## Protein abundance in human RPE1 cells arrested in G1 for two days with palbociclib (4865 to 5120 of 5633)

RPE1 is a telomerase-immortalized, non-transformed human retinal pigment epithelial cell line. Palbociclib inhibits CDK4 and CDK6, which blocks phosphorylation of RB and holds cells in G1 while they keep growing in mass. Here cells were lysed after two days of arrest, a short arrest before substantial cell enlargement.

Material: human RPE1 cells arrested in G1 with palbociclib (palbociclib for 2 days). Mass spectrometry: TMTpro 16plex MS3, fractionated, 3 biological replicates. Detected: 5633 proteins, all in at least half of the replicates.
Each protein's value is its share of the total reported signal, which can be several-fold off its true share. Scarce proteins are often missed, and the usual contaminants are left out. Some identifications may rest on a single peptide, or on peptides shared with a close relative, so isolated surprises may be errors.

rank	gene name	protein	abundance (ppm)
4865	E2F4	Transcription factor E2F4	3.3
4866	IFRD2	Interferon-related developmental regulator 2	3.3
4867	EIF1AD	Probable RNA-binding protein EIF1AD	3.3
4868	DIPK1A	Divergent protein kinase domain 1A	3.3
4869	PET100	Protein PET100 homolog, mitochondrial	3.3
4870	TMLHE	Trimethyllysine dioxygenase, mitochondrial	3.3
4871	ZNF579	Zinc finger protein 579	3.3
4872	TYW5	tRNA wybutosine-synthesizing protein 5	3.3
4873	PLCD1	1-phosphatidylinositol 4,5-bisphosphate phosphodiesterase delta-1	3.2
4874	BLOC1S4	Biogenesis of lysosome-related organelles complex 1 subunit 4	3.2
4875	DMD	Dystrophin	3.2
4876	ANKIB1	Ankyrin repeat and IBR domain-containing protein 1	3.2
4877	PC	Pyruvate carboxylase, mitochondrial	3.2
4878	SEC14L1	SEC14-like protein 1	3.2
4879	ELOVL5	Very long chain fatty acid elongase 5	3.2
4880	MED25	Mediator of RNA polymerase II transcription subunit 25	3.2
4881	TTF2	Transcription termination factor 2	3.2
4882	NEPRO	Nucleolus and neural progenitor protein	3.2
4883	RIOX1	Ribosomal oxygenase 1	3.2
4884	EMC6	ER membrane protein complex subunit 6	3.2
4885	ZNF451	E3 SUMO-protein ligase ZNF451	3.2
4886	FBXW8	F-box/WD repeat-containing protein 8	3.2
4887	CCDC90B	Coiled-coil domain-containing protein 90B, mitochondrial	3.1
4888	IRF9	Interferon regulatory factor 9	3.1
4889	TSR3	18S rRNA aminocarboxypropyltransferase	3.1
4890	RPUSD2	Pseudouridylate synthase RPUSD2	3.1
4891	NKIRAS1	NF-kappa-B inhibitor-interacting Ras-like protein 1	3.1
4892	PGGT1B	Geranylgeranyl transferase type-1 subunit beta	3.1
4893	SPIN1	Spindlin-1	3.1
4894	LPIN2	Phosphatidate phosphatase LPIN2	3.1
4895	BNIP3	BCL2/adenovirus E1B 19 kDa protein-interacting protein 3	3.1
4896	WIPI1	WD repeat domain phosphoinositide-interacting protein 1	3.1
4897	CRADD	Death domain-containing protein CRADD	3.1
4898	MAP3K4	Mitogen-activated protein kinase kinase kinase 4	3.1
4899	TIMM29	Mitochondrial import inner membrane translocase subunit Tim29	3.1
4900	SNX30	Sorting nexin-30	3.1
4901	BRD3	Bromodomain-containing protein 3	3
4902	NCOR1	Nuclear receptor corepressor 1	3
4903	GTF2A2	Transcription initiation factor IIA subunit 2	3
4904	TMED8	Protein TMED8	3
4905	SMAP1	Stromal membrane-associated protein 1	3
4906	SIRT6	NAD-dependent protein deacylase sirtuin-6	3
4907	SUMF1	Formylglycine-generating enzyme	3
4908	BBX	HMG box transcription factor BBX	3
4909	DNTTIP1	Deoxynucleotidyltransferase terminal-interacting protein 1	3
4910	COQ5	2-methoxy-6-polyprenyl-1,4-benzoquinol methylase, mitochondrial	3
4911	ARFRP1	ADP-ribosylation factor-related protein 1	3
4912	URB2	Unhealthy ribosome biogenesis protein 2 homolog	3
4913	RIPK2	Receptor-interacting serine/threonine-protein kinase 2	3
4914	BNIP2	BCL2/adenovirus E1B 19 kDa protein-interacting protein 2	3
4915	ADAM12	Disintegrin and metalloproteinase domain-containing protein 12	3
4916	GTF3C5	General transcription factor 3C polypeptide 5	2.9
4917	BBS4	BBSome complex member BBS4	2.9
4918	SFXN4	Sideroflexin-4	2.9
4919	PAXX	Protein PAXX	2.9
4920	TMEM164	Transmembrane protein 164	2.9
4921	ARHGEF11	Rho guanine nucleotide exchange factor 11	2.9
4922	SPIRE1	Protein spire homolog 1	2.9
4923	NKTR	NK-tumor recognition protein	2.9
4924	ATG13	Autophagy-related protein 13	2.9
4925	WDR20	WD repeat-containing protein 20	2.9
4926	UBE2D1	Ubiquitin-conjugating enzyme E2 D1	2.9
4927	INTS9	Integrator complex subunit 9	2.9
4928	UBR2	E3 ubiquitin-protein ligase UBR2	2.9
4929	NAA30	N-alpha-acetyltransferase 30	2.9
4930	ITGB4	Integrin beta-4	2.9
4931	PBLD	Phenazine biosynthesis-like domain-containing protein	2.9
4932	DMAC2L	ATP synthase subunit s, mitochondrial	2.9
4933	TMEM245	Transmembrane protein 245	2.9
4934	MLST8	Target of rapamycin complex subunit LST8	2.8
4935	PRKD2	Serine/threonine-protein kinase D2	2.8
4936	CDK7	Cyclin-dependent kinase 7	2.8
4937	CAMK1D	Calcium/calmodulin-dependent protein kinase type 1D	2.8
4938	ARL8A	ADP-ribosylation factor-like protein 8A	2.8
4939	TNFRSF10B	Tumor necrosis factor receptor superfamily member 10B	2.8
4940	HAUS8	HAUS augmin-like complex subunit 8	2.8
4941	ARHGEF17	Rho guanine nucleotide exchange factor 17	2.8
4942	SLC15A4	Solute carrier family 15 member 4	2.8
4943	CTSF	Cathepsin F	2.8
4944	TYW1	S-adenosyl-L-methionine-dependent tRNA 4-demethylwyosine synthase TYW1	2.8
4945	MTA3	Metastasis-associated protein MTA3	2.8
4946	IFT172	Intraflagellar transport protein 172 homolog	2.8
4947	POLD3	DNA polymerase delta subunit 3	2.8
4948	DDX51	ATP-dependent RNA helicase DDX51	2.8
4949	RBMXL1	RNA binding motif protein, X-linked-like-1	2.8
4950	PSTPIP2	Proline-serine-threonine phosphatase-interacting protein 2	2.8
4951	CHURC1	Protein Churchill	2.8
4952	CDCP1	CUB domain-containing protein 1	2.8
4953	MT-ND1	NADH-ubiquinone oxidoreductase chain 1	2.8
4954	AGPAT5	1-acyl-sn-glycerol-3-phosphate acyltransferase epsilon	2.7
4955	GNB1L	Guanine nucleotide-binding protein subunit beta-like protein 1	2.7
4956	DPAGT1	UDP-N-acetylglucosamine--dolichyl-phosphate N-acetylglucosaminephosphotransferase	2.7
4957	NAA16	N-alpha-acetyltransferase 16, NatA auxiliary subunit	2.7
4958	RCHY1	RING finger and CHY zinc finger domain-containing protein 1	2.7
4959	CDK2AP1	Cyclin-dependent kinase 2-associated protein 1	2.7
4960	SPOUT1	28S rRNA (uridine-N(3))-methyltransferase	2.7
4961	BLOC1S1	Biogenesis of lysosome-related organelles complex 1 subunit 1	2.7
4962	NGDN	Neuroguidin	2.7
4963	CDC42EP2	Cdc42 effector protein 2	2.7
4964	SCARF2	Scavenger receptor class F member 2	2.7
4965	MED4	Mediator of RNA polymerase II transcription subunit 4	2.7
4966	SLC44A1	Choline transporter-like protein 1	2.7
4967	AGPAT4	1-acyl-sn-glycerol-3-phosphate acyltransferase delta	2.7
4968	DDX55	ATP-dependent RNA helicase DDX55	2.7
4969	ZDHHC17	Palmitoyltransferase ZDHHC17	2.7
4970	TXNDC15	Thioredoxin domain-containing protein 15	2.7
4971	NOPCHAP1	NOP protein chaperone 1	2.7
4972	HSPB8	Heat shock protein beta-8	2.7
4973	SS18	Protein SSXT	2.7
4974	POLD1	DNA polymerase delta catalytic subunit	2.7
4975	SLC35F6	Solute carrier family 35 member F6	2.6
4976	YIF1B	Protein YIF1B	2.6
4977	RBM15B	Putative RNA-binding protein 15B	2.6
4978	TMEM259	Membralin	2.6
4979	ARID1B	AT-rich interactive domain-containing protein 1B	2.6
4980	MMTAG2	Multiple myeloma tumor-associated protein 2	2.6
4981	QNG1	Queuosine 5'-phosphate N-glycosylase/hydrolase	2.6
4982	C9JQL5	Putative dispanin subfamily A member 2d	2.6
4983	WDCP	WD repeat and coiled-coil-containing protein	2.6
4984	WWC3	Protein WWC3	2.6
4985	SPEN	Msx2-interacting protein	2.6
4986	BMP1	Bone morphogenetic protein 1	2.6
4987	KSR1	Kinase suppressor of Ras 1	2.6
4988	CBL	E3 ubiquitin-protein ligase CBL	2.6
4989	FRMD8	FERM domain-containing protein 8	2.6
4990	HEMK2	Methyltransferase HEMK2	2.6
4991	HOOK2	Protein Hook homolog 2	2.6
4992	SPRED1	Sprouty-related, EVH1 domain-containing protein 1	2.6
4993	UBE2C	Ubiquitin-conjugating enzyme E2 C	2.5
4994	HLCS	Biotin--protein ligase	2.5
4995	FAM133B	Protein FAM133B	2.5
4996	SIRT5	NAD-dependent protein deacylase sirtuin-5, mitochondrial	2.5
4997	NAV3	Neuron navigator 3	2.5
4998	RCC1L	RCC1-like G exchanging factor-like protein	2.5
4999	TAB2	TGF-beta-activated kinase 1 and MAP3K7-binding protein 2	2.5
5000	WIPF1	WAS/WASL-interacting protein family member 1	2.5
5001	TMEM184B	Transmembrane protein 184B	2.5
5002	NEMP1	Nuclear envelope integral membrane protein 1	2.5
5003	KLHL42	Kelch-like protein 42	2.5
5004	CDKN1A	Cyclin-dependent kinase inhibitor 1	2.5
5005	PHIP	PH-interacting protein	2.5
5006	ATG2B	Autophagy-related protein 2 homolog B	2.5
5007	MRTFB	Myocardin-related transcription factor B	2.5
5008	MTMR2	Phosphatidylinositol-3,5-bisphosphate 3-phosphatase MTMR2	2.5
5009	CDC37L1	Hsp90 co-chaperone Cdc37-like 1	2.5
5010	SPDL1	Protein Spindly	2.5
5011	OXR1	Oxidation resistance protein 1	2.5
5012	LGMN	Legumain	2.4
5013	ATPAF1	ATP synthase mitochondrial F1 complex assembly factor 1	2.4
5014	SEC61B	Protein transport protein Sec61 subunit beta	2.4
5015	VPS13A	Intermembrane lipid transfer protein VPS13A	2.4
5016	CHD3	Chromodomain-helicase-DNA-binding protein 3	2.4
5017	EHMT1	Histone-lysine N-methyltransferase EHMT1	2.4
5018	ZNF593	Zinc finger protein 593	2.4
5019	COQ7	NADPH-dependent 3-demethoxyubiquinone 3-hydroxylase, mitochondrial	2.4
5020	USP22	Ubiquitin carboxyl-terminal hydrolase 22	2.4
5021	RNGTT	mRNA-capping enzyme	2.4
5022	RGPD8	RANBP2-like and GRIP domain-containing protein 8	2.4
5023	FRMD4A	FERM domain-containing protein 4A	2.4
5024	DVL2	Segment polarity protein dishevelled homolog DVL-2	2.4
5025	FAM8A1	Protein FAM8A1	2.4
5026	C8orf82	UPF0598 protein C8orf82	2.4
5027	OGFOD3	2-oxoglutarate and iron-dependent oxygenase domain-containing protein 3	2.4
5028	MORF4L2	Mortality factor 4-like protein 2	2.4
5029	LDLRAP1	Low density lipoprotein receptor adapter protein 1	2.4
5030	RPAP1	RNA polymerase II-associated protein 1	2.4
5031	GPR89A	Golgi pH regulator A	2.4
5032	NAA40	N-alpha-acetyltransferase 40	2.4
5033	Q6ZSR9	Uncharacterized protein FLJ45252	2.3
5034	IFIT2	Interferon-induced protein with tetratricopeptide repeats 2	2.3
5035	SNX29	Sorting nexin-29	2.3
5036	ACSS3	Acyl-CoA synthetase short-chain family member 3, mitochondrial	2.3
5037	RALGAPB	Ral GTPase-activating protein subunit beta	2.3
5038	IWS1	Protein IWS1 homolog	2.3
5039	PLK2	Serine/threonine-protein kinase PLK2	2.3
5040	MRPL18	Large ribosomal subunit protein uL18m	2.3
5041	ACSF2	Medium-chain acyl-CoA ligase ACSF2, mitochondrial	2.3
5042	YRDC	Threonylcarbamoyl-AMP synthase	2.3
5043	SPCS1	Signal peptidase complex subunit 1	2.3
5044	CYP2U1	Cytochrome P450 2U1	2.3
5045	CSGALNACT2	Chondroitin sulfate N-acetylgalactosaminyltransferase 2	2.3
5046	ZNF687	Zinc finger protein 687	2.3
5047	CCDC117	Coiled-coil domain-containing protein 117	2.3
5048	DCAKD	Dephospho-CoA kinase domain-containing protein	2.3
5049	KLF16	Krueppel-like factor 16	2.3
5050	MAEA	E3 ubiquitin-protein transferase MAEA	2.3
5051	WIZ	Protein Wiz	2.3
5052	ZFP91	E3 ubiquitin-protein ligase ZFP91	2.3
5053	LTV1	Protein LTV1 homolog	2.3
5054	CASP7	Caspase-7	2.3
5055	MCM3AP	Germinal-center associated nuclear protein	2.3
5056	ZMYM4	Zinc finger MYM-type protein 4	2.3
5057	SELENOK	Selenoprotein K	2.2
5058	NSUN5P2	Putative methyltransferase NSUN5C	2.2
5059	AKT3	RAC-gamma serine/threonine-protein kinase	2.2
5060	LENG8	Leukocyte receptor cluster member 8	2.2
5061	SEC11C	Signal peptidase complex catalytic subunit SEC11C	2.2
5062	FAM171A1	Protein FAM171A1	2.2
5063	DENND4C	DENN domain-containing protein 4C	2.2
5064	C1orf50	Uncharacterized protein C1orf50	2.2
5065	SMAD2	Mothers against decapentaplegic homolog 2	2.2
5066	MT1X	Metallothionein-1X	2.2
5067	FOXS1	Forkhead box protein S1	2.2
5068	ABHD6	Monoacylglycerol lipase ABHD6	2.2
5069	TPST2	Protein-tyrosine sulfotransferase 2	2.2
5070	CDKN2C	Cyclin-dependent kinase 4 inhibitor C	2.2
5071	MTX3	Metaxin-3	2.2
5072	KCTD18	BTB/POZ domain-containing protein KCTD18	2.2
5073	SHCBP1	SHC SH2 domain-binding protein 1	2.2
5074	NPRL3	GATOR1 complex protein NPRL3	2.2
5075	PTDSS2	Phosphatidylserine synthase 2	2.2
5076	KLHL20	Kelch-like protein 20	2.1
5077	SCLY	Selenocysteine lyase	2.1
5078	KIRREL1	Kin of IRRE-like protein 1	2.1
5079	RCOR3	REST corepressor 3	2.1
5080	ABCB8	Mitochondrial potassium channel ATP-binding subunit	2.1
5081	CDK13	Cyclin-dependent kinase 13	2.1
5082	EBP	3-beta-hydroxysteroid-Delta(8),Delta(7)-isomerase	2.1
5083	SHROOM3	Protein Shroom3	2.1
5084	SURF1	Surfeit locus protein 1	2.1
5085	ZC3H11B	Zinc finger CCCH domain-containing protein 11B	2.1
5086	BCL7C	B-cell CLL/lymphoma 7 protein family member C	2.1
5087	ZNF574	Zinc finger protein 574	2.1
5088	FOSL2	Fos-related antigen 2	2.1
5089	EPHB4	Ephrin type-B receptor 4	2.1
5090	PYROXD2	Pyridine nucleotide-disulfide oxidoreductase domain-containing protein 2	2.1
5091	INTS8	Integrator complex subunit 8	2.1
5092	FXN	Frataxin, mitochondrial	2.1
5093	ELP6	Elongator complex protein 6	2.1
5094	POLR1F	DNA-directed RNA polymerase I subunit RPA43	2.1
5095	CADM4	Cell adhesion molecule 4	2.1
5096	RYBP	RING1 and YY1-binding protein	2
5097	KIN	DNA/RNA-binding protein KIN17	2
5098	GEMIN6	Gem-associated protein 6	2
5099	FTSJ1	tRNA (cytidine(32)/guanosine(34)-2'-O)-methyltransferase	2
5100	HECTD3	E3 ubiquitin-protein ligase HECTD3	2
5101	CSNK1E	Casein kinase I isoform epsilon	2
5102	RING1	E3 ubiquitin-protein ligase RING1	2
5103	PPP4R3B	Serine/threonine-protein phosphatase 4 regulatory subunit 3B	2
5104	FARP2	FERM, ARHGEF and pleckstrin domain-containing protein 2	2
5105	AGO3	Protein argonaute-3	2
5106	TGFBR2	TGF-beta receptor type-2	2
5107	BIRC2	Baculoviral IAP repeat-containing protein 2	2
5108	GUF1	Translation factor GUF1, mitochondrial	2
5109	BAZ2A	Bromodomain adjacent to zinc finger domain protein 2A	2
5110	FAT4	Protocadherin Fat 4	2
5111	STK17B	Serine/threonine-protein kinase 17B	2
5112	POLRMT	DNA-directed RNA polymerase, mitochondrial	2
5113	LSM5	U6 snRNA-associated Sm-like protein LSm5	2
5114	PIAS3	E3 SUMO-protein ligase PIAS3	2
5115	SERINC1	Serine incorporator 1	2
5116	WDR13	WD repeat-containing protein 13	2
5117	DNM1	Dynamin-1	2
5118	ZKSCAN1	Zinc finger protein with KRAB and SCAN domains 1	2
5119	FAM167A	Protein FAM167A	2
5120	ERCC4	DNA repair endonuclease XPF	2